SIS2 – Phosphopantothenoylcysteine decarboxylase subunit SIS2 in Saccharomyces cerevisiae

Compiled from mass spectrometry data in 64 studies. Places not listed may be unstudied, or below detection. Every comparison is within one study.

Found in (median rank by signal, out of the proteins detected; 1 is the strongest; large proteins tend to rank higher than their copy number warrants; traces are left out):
* meiotic cells | #1100 of 2600 (1 study)
* cultured cells | #1600 of 3400 (56 studies, middle half 1400 to 2000)
* colonies | #1700 of 2500 (1 study)

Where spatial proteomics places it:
* cytosol | yeast cells

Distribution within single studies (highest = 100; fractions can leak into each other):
* fractions of cultured cells: 30 kDa filter retentate 100, 50 kDa filter retentate 58, 100 kDa filter retentate 39

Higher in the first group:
* desiccated and rehydrated soluble fraction vs total lysate — clarified lysate of Saccharomyces cerevisiae BY4742 cells from log-phase culture — 1.6× (n=3)
* 37 °C vs 23 °C in wild type — mitochondria isolated from Saccharomyces cerevisiae YPH499 cells — 1.8× (n=4)

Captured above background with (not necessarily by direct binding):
* HA-PUB1 mutant N pull-down vs background control pull-down — anti-HA pull-downs from Saccharomyces cerevisiae cell lysates — 2.4× (n=5)

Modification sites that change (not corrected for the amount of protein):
* S121 phosphorylation (P36024): rapamycin for 1 h vs untreated, in npr1 deletion cells — Saccharomyces cerevisiae cells grown in synthetic dextrose complete medium — 2.3× higher (n=3)
* S121 phosphorylation (P36024): nitrogen starvation vs exponential growth, wild type — Saccharomyces cerevisiae wild-type cells grown in synthetic dextrose complete medium — 3.9× higher (n=6)
* S124 phosphorylation (P36024): nitrogen starvation vs exponential growth, wild type — Saccharomyces cerevisiae wild-type cells grown in synthetic dextrose complete medium — 5.6× higher (n=6)
* S155 phosphorylation (P36024): nitrogen starvation vs exponential growth, wild type — Saccharomyces cerevisiae wild-type cells grown in synthetic dextrose complete medium — 1.9× lower (n=6)
* S47 phosphorylation (P36024): rapamycin for 1 h vs untreated, in npr1 deletion cells — Saccharomyces cerevisiae cells grown in synthetic dextrose complete medium — 1.6× lower (n=3)
* S47 phosphorylation (P36024): nitrogen starvation vs exponential growth, wild type — Saccharomyces cerevisiae wild-type cells grown in synthetic dextrose complete medium — 2.4× lower (n=6)
* S47 phosphorylation (P36024): starvation vs exponential growth — Saccharomyces cerevisiae BY4741 cells — 29× lower (n=2)
* S50 phosphorylation (P36024): nitrogen starvation vs exponential growth, wild type — Saccharomyces cerevisiae wild-type cells grown in synthetic dextrose complete medium — 1.6× lower (n=6)
* S54 phosphorylation (P36024): rapamycin for 1 h vs untreated, in npr1 deletion cells — Saccharomyces cerevisiae cells grown in synthetic dextrose complete medium — 1.6× lower (n=3)
* S56 phosphorylation (P36024): rim15 deletion vs wild type, both treated with rapamycin for 1 h — Saccharomyces cerevisiae cells grown in synthetic dextrose complete medium — 2.2× higher (n=3)
* S56 phosphorylation (P36024): rapamycin for 1 h vs untreated, in npr1 deletion cells — Saccharomyces cerevisiae cells grown in synthetic dextrose complete medium — 1.6× lower (n=3)
* S56 phosphorylation (P36024): 8 days of starvation vs exponential growth, both untreated — Saccharomyces cerevisiae cells grown in SD medium — 3× lower (n=3)
* S56 phosphorylation (P36024): nitrogen starvation vs exponential growth, wild type — Saccharomyces cerevisiae wild-type cells grown in synthetic dextrose complete medium — 1.6× lower (n=6)
* S60 phosphorylation (P36024): nitrogen starvation vs exponential growth, wild type — Saccharomyces cerevisiae wild-type cells grown in synthetic dextrose complete medium — 2.8× higher (n=6)
* S69 phosphorylation (P36024): rapamycin for 1 h vs untreated, in npr1 deletion cells — Saccharomyces cerevisiae cells grown in synthetic dextrose complete medium — 2× higher (n=3)
* S69 phosphorylation (P36024): nitrogen starvation vs exponential growth, wild type — Saccharomyces cerevisiae wild-type cells grown in synthetic dextrose complete medium — 2.4× higher (n=6)
* S8 phosphorylation (P36024): nitrogen starvation vs exponential growth, wild type — Saccharomyces cerevisiae wild-type cells grown in synthetic dextrose complete medium — 1.8× higher (n=6)
* T189 phosphorylation (P36024): nitrogen starvation vs exponential growth, wild type — Saccharomyces cerevisiae wild-type cells grown in synthetic dextrose complete medium — 2.9× higher (n=6)
* T233 phosphorylation (P36024): nitrogen starvation vs exponential growth, wild type — Saccharomyces cerevisiae wild-type cells grown in synthetic dextrose complete medium — 2.1× lower (n=6)
* T84 phosphorylation (P36024): 8 days of starvation vs exponential growth, both untreated — Saccharomyces cerevisiae cells grown in SD medium — quantified only in day 8 untreated (n=3)
* T84 phosphorylation (P36024): nitrogen starvation vs exponential growth, wild type — Saccharomyces cerevisiae wild-type cells grown in synthetic dextrose complete medium — 5.1× higher (n=6)